## ER degradation-enhancing alpha-mannosidase-like protein 3 (EDEM3), Homo sapiens [Q9BZQ6] (entries 1 to 218 of 436)

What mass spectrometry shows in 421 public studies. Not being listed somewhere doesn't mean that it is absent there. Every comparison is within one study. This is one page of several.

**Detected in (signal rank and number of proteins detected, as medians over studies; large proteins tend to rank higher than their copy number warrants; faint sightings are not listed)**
  NCI-H929 cells; no. 160 of 8500 (1 study)
  colon cancer cells; no. 790 of 6100 (1 study)
  JJN-3 cells; no. 1100 of 8400 (1 study)
  adipose-derived stem cells; no. 820 of 3100 (1 study)
  THP-1 macrophages (Homo sapiens with Vaccinia virus); no. 1400 of 7200 (1 study)
  OPM-2 cells; no. 1700 of 8100 (1 study)
  D283 Med cells; no. 2000 of 9600 (1 study)
  cultured breast cell line; no. 1700 of 6900 (1 study)
  SaOS-2 cells; no. 1800 of 7000 (1 study)
  fibroblasts (Homo sapiens with Human betaherpesvirus 5); no. 1800 of 6900 (1 study)
  A549-ACE2 cells (Homo sapiens with Severe acute respiratory syndrome-related coronavirus); no. 1600 of 5700 (1 study)
  monocyte-derived macrophages; no. 1700 of 6300 (2 studies, 220 to 3300)
  bone marrow mesenchymal stem cells; no. 2000 of 7100 (1 study)
  lentoid bodies; no. 2300 of 8700 (1 study)
  MEL202 R625G-DEG cells; no. 2200 of 7900 (1 study)
  pelvis bone marrow; no. 1800 of 5500 (1 study)
  MM6 cells; no. 1900 of 5900 (1 study)
  1321N1 cells; no. 2700 of 11000 (1 study)
  pheochromocytoma cells; no. 1600 of 3600 (1 study)
  valve interstitial cells; no. 2400 of 7600 (1 study)
  N/TERT-1 keratinocytes; no. 2300 of 6900 (1 study)
  placenta barrier model; no. 2300 of 7000 (1 study)
  dermal microvascular endothelial cells; no. 2300 of 6500 (1 study)
  Huh7 cells (Homo sapiens with MERS coronavirus); no. 2400 of 6900 (1 study)
  RPMI-8226 cells; no. 2300 of 6200 (2 studies, 1200 to 3300)
  Mono-Mac-6 cells; no. 2300 of 6000 (1 study)
  coronary artery smooth muscle cells; no. 1800 of 3800 (1 study)
  HFFF-TERT fibroblasts (Homo sapiens with Human betaherpesvirus 5); no. 2500 of 7000 (2 studies, 1900 to 3100)
  blastocyst; no. 2300 of 5800 (1 study)
  melanoma cells; no. 2600 of 7400 (1 study)
  MRC-5 cells (Homo sapiens with Simian adenovirus Y25 with Severe acute respiratory syndrome coronavirus 2); no. 2300 of 5900 (1 study)
  fibroblasts; no. 2500 of 6800 (5 studies, 2100 to 3500)
  brain organoids (Homo sapiens with Oropouche virus); no. 2200 of 5200 (1 study)
  HCT-15 cells; no. 2400 of 5900 (2 studies, 2100 to 2700)
  DKFZ-BT40 cells; no. 2300 of 5600 (1 study)
  bone marrow plasma cells; no. 2200 of 4900 (2 studies, 1800 to 2500)
  MM.1S cells; no. 2400 of 5600 (8 studies, middle half 2300 to 3000)
  osteoblasts; no. 2700 of 7100 (1 study)
  vertebra bone marrow; no. 2300 of 5400 (1 study)
  fibroblasts (Homo sapiens with Murine respirovirus); no. 2700 of 7300 (1 study)
  Hep3B2.1-7 cells; no. 2600 of 6600 (1 study)
  HL-60 cells; no. 2500 of 5700 (3 studies, 1800 to 3300)
  KM12L4a cells; no. 2500 of 5600 (1 study)
  iPSC-derived endothelial cells; no. 2700 of 6700 (1 study)
  KYSE-270 cells; no. 3000 of 8300 (1 study)
  TT cells; no. 3000 of 8100 (1 study)
  hTERT RPE-1 cells; no. 2900 of 7800 (2 studies, 2700 to 3100)
  K029A cells; no. 2600 of 6300 (1 study)
  MRC-5 cells; no. 2600 of 5900 (1 study)
  TEX cells; no. 2800 of 6800 (1 study)
  kidney tubular epithelial cells; no. 3200 of 9200 (1 study)
  Huh7 cells (Homo sapiens with SARS coronavirus); no. 2700 of 6500 (1 study)
  Hs 578T cells; no. 2600 of 5800 (1 study)
  OCI-AML5 cells; no. 2600 of 5900 (1 study)
  proximal tubular epithelial cells; no. 2700 of 6400 (1 study)
  MD55A3 cells; no. 3000 of 7700 (1 study)
  granulosa cells; no. 2300 of 4600 (1 study)
  myotubes; no. 2400 of 4800 (1 study)
  DKFZ-BT66 cells; no. 2600 of 5700 (1 study)
  THP-1 cells; no. 2700 of 5900 (10 studies, middle half 2100 to 3500)
  BT-549 cells; no. 3000 of 7200 (2 studies, 2900 to 3000)
  iPSC-derived neural cells; no. 3200 of 8300 (1 study)
  osteosarcoma cells; no. 3000 of 7100 (1 study)
  OV231 cells; no. 3000 of 7200 (1 study)
  HT-1080 cells; no. 3300 of 8500 (2 studies, 2800 to 3800)
  primary hepatocytes; no. 2600 of 5400 (2 studies, 1900 to 3400)
  cholangiocytes; no. 3100 of 7500 (1 study)
  HCCLM3 cells; no. 2700 of 5800 (1 study)
  BT-20 cells; no. 3200 of 8100 (1 study)
  1BR3-hTERT cells; no. 3100 of 7400 (1 study)
  NB1 cells; no. 3300 of 8300 (2 studies, 2600 to 4100)
  LM2 cells; no. 3100 of 7400 (1 study)
  mesenchymal stem cells; no. 3000 of 6900 (2 studies, 1800 to 4300)
  hepatocytes; no. 2500 of 4800 (4 studies, 2200 to 2900)
  HMy2.C1R cells; no. 3200 of 7700 (1 study)
  SU.86.86 cells; no. 3300 of 7900 (1 study)
  KG-1 cells; no. 2800 of 6000 (1 study)
  cultured adipocytes; no. 2800 of 6000 (1 study)
  HSMM-C3 cells; no. 2400 of 4100 (1 study)
  A549-ACE2 cells; no. 2900 of 6000 (2 studies, 1900 to 3800)
  TIG-3 cells; no. 3000 of 6700 (1 study)
  OCI-AML3 cells; no. 2700 of 5200 (2 studies, 2300 to 3000)
  MDA-MB-468 cells; no. 3900 of 11000 (1 study)
  RD cells; no. 3300 of 7700 (2 studies, 2500 to 4100)
  A549-ACE2 cells (Homo sapiens with Severe acute respiratory syndrome coronavirus 2); no. 2900 of 6000 (2 studies, 1700 to 4200)
  HLE-B3 cells; no. 2600 of 4600 (1 study)
  hepatic stellate cells; no. 3000 of 6400 (1 study)
  Huh7 cells (Homo sapiens with Severe acute respiratory syndrome coronavirus 2); no. 3300 of 7600 (1 study)
  astrocytes; no. 2900 of 5600 (1 study)
  BeWo b30 cells; no. 2400 of 4000 (1 study)
  NB4 cells; no. 3000 of 6000 (1 study)
  aortic smooth muscle cells; no. 2800 of 5300 (1 study)
  RH36 cells; no. 2500 of 4300 (1 study)
  cancer cell lines; no. 3200 of 6900 (2 studies, 3100 to 3400)
  OCI-AML2 cells; no. 3000 of 6100 (1 study)
  head and neck squamous cell carcinoma tumor; no. 3700 of 9200 (1 study)
  giant cell tumor of bone cells; no. 3300 of 7000 (1 study)
  cultured cancer cells; no. 3600 of 8300 (1 study)
  astrocytes (Homo sapiens with Human immunodeficiency virus 1 with Severe acute respiratory syndrome coronavirus 2); no. 2900 of 5600 (1 study)
  pericytes; no. 3200 of 6500 (1 study)
  pericytes (Homo sapiens with Human immunodeficiency virus 1 with Severe acute respiratory syndrome coronavirus 2); no. 3200 of 6500 (1 study)
  SNU-423 cells; no. 3200 of 6600 (1 study)
  pericytes (Homo sapiens with Severe acute respiratory syndrome coronavirus 2); no. 3200 of 6500 (1 study)
  SK-MEL-28 cells; no. 4100 of 11000 (1 study)
  HFF-1 cells (Homo sapiens with Human betaherpesvirus 5); no. 2800 of 5100 (1 study)
  U937 cells; no. 3100 of 5800 (3 studies, 2500 to 3800)
  iPSC-derived astrocytes; no. 3300 of 6800 (4 studies, 2700 to 4000)
  22Rv1 cells; no. 3300 of 6700 (3 studies, 3200 to 3800)
  AMO-1 cells; no. 2900 of 5300 (1 study)
  Calu-3 cells; no. 3500 of 7400 (2 studies, 3100 to 3900)
  THP-1 macrophages; no. 3000 of 5500 (4 studies, 1600 to 3600)
  glioma stem cells; no. 3700 of 8500 (2 studies, 3300 to 4100)
  astrocytes (Homo sapiens with Severe acute respiratory syndrome coronavirus 2); no. 3000 of 5600 (1 study)
  cancer-associated fibroblasts; no. 3300 of 6700 (2 studies, 2000 to 4700)
  AML cells; no. 3200 of 6200 (2 studies, 2500 to 3900)
  Calu-3 cells (Homo sapiens with Severe acute respiratory syndrome coronavirus 2); no. 3500 of 7400 (3 studies, 3000 to 4400)
  skin fibroblasts; no. 3100 of 5700 (3 studies, 3000 to 5400)
  NCI-H660 cells; no. 4000 of 9500 (1 study)
  Caco-2 cells; no. 3500 of 7100 (2 studies, 2000 to 4900)
  Huh7 cells; no. 3700 of 7900 (6 studies, 2400 to 5000)
  KM12C cells; no. 3400 of 6800 (1 study)
  bone marrow stromal stem cells; no. 2500 of 3700 (1 study)
  colorectal adenoma; no. 3300 of 6300 (2 studies, 3000 to 3600)
  neural stem cells; no. 3800 of 8400 (2 studies, 3400 to 4200)
  LS180 cells; no. 4400 of 11000 (1 study)
  HFFF-TERT fibroblasts; no. 3500 of 6900 (2 studies, 2900 to 4000)
  A2780 cells; no. 3600 of 7600 (2 studies, 2100 to 5200)
  MDA-MB-415 cells; no. 2700 of 4000 (1 study)
  WM239A cells; no. 3600 of 7200 (1 study)
  HFFF-TERT fibroblasts (Homo sapiens with Vaccinia virus); no. 3500 of 6900 (2 studies, 3000 to 4000)
  SIG-M5 cells; no. 3200 of 5800 (1 study)
  DAOY cells; no. 3300 of 5900 (2 studies, 2800 to 3700)
  exocrine pancreas parenchyma; no. 3300 of 5900 (1 study)
  HepG2 cells; no. 3700 of 7800 (12 studies, middle half 3200 to 4200)
  pancreatic cancer cells; no. 3600 of 7000 (2 studies, 3200 to 3900)
  A375 cells; no. 3400 of 6200 (9 studies, middle half 3100 to 3800)
  colorectal tumor; no. 3800 of 8000 (2 studies, 3700 to 4000)
  brain microvascular endothelial cells; no. 3500 of 6500 (2 studies, 3300 to 3600)
  neuroblastoma cells; no. 2700 of 3800 (1 study)
  MEG-01 cells; no. 3700 of 7300 (2 studies, 3000 to 4400)
  T47D cells; no. 3400 of 5900 (3 studies, 2300 to 3700)
  pancreatic stroma; no. 3200 of 5300 (1 study)
  lung adenocarcinoma cells; no. 3700 of 7100 (2 studies, 3100 to 4400)
  lymphoma cell lines; no. 4200 of 9100 (1 study)
  MCF7 and T47D cells; no. 3800 of 7400 (1 study)
  induced neurons; no. 3900 of 7600 (3 studies, 3300 to 4600)
  glioblastoma cells; no. 4100 of 8700 (2 studies, 2900 to 5400)
  HAP1 cells; no. 3900 of 7800 (2 studies, 3500 to 4400)
  colon; no. 3100 of 4800 (1 study)
  MCF-7 cells; no. 3900 of 7800 (11 studies, middle half 3800 to 4500)
  Kasumi-1 cells; no. 3500 of 5900 (1 study)
  Flp-In T-REx 293 cells; no. 4100 of 8300 (1 study)
  COR-L24 cells; no. 4100 of 8500 (1 study)
  umbilical vein endothelial cells; no. 3300 of 5500 (4 studies, 1500 to 3800)
  LGG275 astrocytoma cells; no. 3300 of 5300 (1 study)
  LNCaP cells; no. 3700 of 6600 (3 studies, 1800 to 4200)
  temporal artery; no. 2900 of 4200 (1 study)
  jejunal enterocytes; no. 3600 of 6200 (1 study)
  blood outgrowth endothelial cells; no. 4200 of 8300 (1 study)
  ML-2 cells; no. 3500 of 5800 (1 study)
  SKM-1 cells; no. 3500 of 6000 (1 study)
  differentiated neural progenitor cells; no. 3500 of 5900 (1 study)
  liver; no. 3400 of 5400 (6 studies, 2600 to 4600)
  OCI-Ly1 cells; no. 4100 of 7900 (1 study)
  DU145 cells; no. 3600 of 6200 (2 studies, 3300 to 4000)
  PLB-985 cells; no. 3500 of 5900 (1 study)
  HFFF2 cells (Homo sapiens with Human betaherpesvirus 5); no. 3800 of 6800 (1 study)
  Ewing sarcoma cells; no. 3900 of 7300 (1 study)
  ARPE-19 cells; no. 4200 of 8300 (1 study)
  293T cells; no. 4000 of 7600 (1 study)
  BT40 cells; no. 3200 of 4600 (1 study)
  NCI-H1568 cells; no. 3900 of 7200 (1 study)
  endothelial colony forming cells; no. 4200 of 8300 (1 study)
  lung tumor; no. 3900 of 6800 (2 studies, 3300 to 4500)
  MOLM-13 cells; no. 4100 of 7600 (2 studies, 3900 to 4200)
  germinal vesicle oocytes; no. 3600 of 6000 (1 study)
  293T cells (Homo sapiens with Severe acute respiratory syndrome coronavirus 2); no. 4100 of 7600 (1 study)
  bile duct; no. 3200 of 4600 (1 study)
  KM12SM cells; no. 3800 of 6700 (1 study)
  K562 cells; no. 4000 of 7400 (12 studies, middle half 3500 to 4600)
  LP-1 cells; no. 4200 of 8100 (1 study)
  synovial fibroblasts; no. 3600 of 6000 (1 study)
  MCF10A cells; no. 4000 of 7300 (4 studies, 3300 to 5100)
  kidney endothelial cells; no. 4400 of 8500 (1 study)
  SK-N-BE(2)-C cells; no. 3200 of 4700 (1 study)
  CD4+ T cells; no. 4200 of 7700 (2 studies, 3100 to 5300)
  liver endothelial cells; no. 4400 of 8400 (1 study)
  mesangial cells; no. 3900 of 6800 (1 study)
  A431 cells; no. 4200 of 8000 (2 studies, 3800 to 4700)
  aortic endothelial cells; no. 4400 of 8600 (1 study)
  MIA PaCa-2 cells; no. 3900 of 6800 (5 studies, 3500 to 4800)
  BE(2)-C cells; no. 4100 of 7400 (1 study)
  metastatic pancreatic ductal adenocarcinoma tumor; no. 4000 of 7000 (1 study)
  prostate cancer cells; no. 4700 of 9600 (1 study)
  MDA-MB-231 cells; no. 4000 of 6800 (10 studies, middle half 3300 to 4700)
  bronchial epithelial cells (Homo sapiens with Severe acute respiratory syndrome coronavirus 2); no. 3500 of 5400 (1 study)
  iPSC-derived neurons; no. 4200 of 7500 (4 studies, 4000 to 4800)
  brain endothelial cells; no. 4400 of 8500 (1 study)
  OVCAR-3 cells; no. 4500 of 8700 (2 studies, 4000 to 5000)
  IMR-90 cells; no. 4200 of 7500 (1 study)
  iPSC-derived neuronal cells; no. 4200 of 7600 (1 study)
  LPS141 cells; no. 4000 of 6600 (1 study)
  fibroblasts (Homo sapiens with human cytomegalovirus); no. 3900 of 6600 (1 study)
  patient-derived tumoroids; no. 4000 of 6600 (1 study)
  colon organoids; no. 4000 of 6800 (1 study)
  PEO1 cells; no. 3900 of 6300 (1 study)
  UT-7 cells; no. 3700 of 5900 (1 study)
  Jurkat cells; no. 4300 of 7700 (5 studies, 2200 to 5300)
  cervical squamous cell carcinoma cells; no. 3900 of 6300 (1 study)
  HEL92.1.7 cells; no. 3700 of 5800 (1 study)
  gastric cancer cell lines; no. 4200 of 7500 (1 study)
  bronchial epithelial cells; no. 3600 of 5500 (1 study)
  colorectal cancer organoids; no. 3900 of 6300 (2 studies, 3300 to 4500)
  A549 cells (Homo sapiens with Influenza A virus); no. 4600 of 8800 (2 studies, 3900 to 5300)
  bronchial epithelial cells (Homo sapiens with Severe acute respiratory syndrome-related coronavirus); no. 3600 of 5400 (1 study)
  soleus muscle; no. 3700 of 5800 (1 study)
  AGS cells; no. 4000 of 6400 (2 studies, 2900 to 5000)
  HFFF2 cells; no. 4000 of 6700 (1 study)